**Translocon-associated protein subunit beta (MUA22.2) in Arabidopsis thaliana**

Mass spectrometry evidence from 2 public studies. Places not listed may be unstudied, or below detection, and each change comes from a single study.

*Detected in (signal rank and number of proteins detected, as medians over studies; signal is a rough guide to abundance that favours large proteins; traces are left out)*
- seed: #270 of 7800 (1 study)

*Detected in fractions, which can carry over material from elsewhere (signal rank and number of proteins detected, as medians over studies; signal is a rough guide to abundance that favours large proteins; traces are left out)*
- seed, polysomes: #95 of 5300 (1 study)
- seed, monosomes: #280 of 6300 (1 study)

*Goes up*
- Cvi-0 vs Col-0, imbibed seeds, monosomal fraction — seeds of Arabidopsis thaliana accession Cvi-0 vs seeds of Arabidopsis thaliana accession Col-0 — 2.3-fold (n=3)